host cell factor 1 isoform X1 (hcfc1) in Xenopus tropicalis [A0A8J0SLM0]

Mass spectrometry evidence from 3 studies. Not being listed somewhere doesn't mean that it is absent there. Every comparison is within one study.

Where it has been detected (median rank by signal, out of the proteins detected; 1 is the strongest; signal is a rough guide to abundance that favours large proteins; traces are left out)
stratum corneum  rank 190 of 290 (1 study)
embryo  rank 690 of 1900 (1 study)
toe tip with claw  rank 890 of 2100 (1 study)
toe tip  rank 990 of 2300 (1 study)
back skin  rank 1400 of 2100 (1 study)

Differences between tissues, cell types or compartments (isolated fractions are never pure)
Xenopus tropicalis; clawless outer toe tips vs back skin: 2.1× higher (n=3)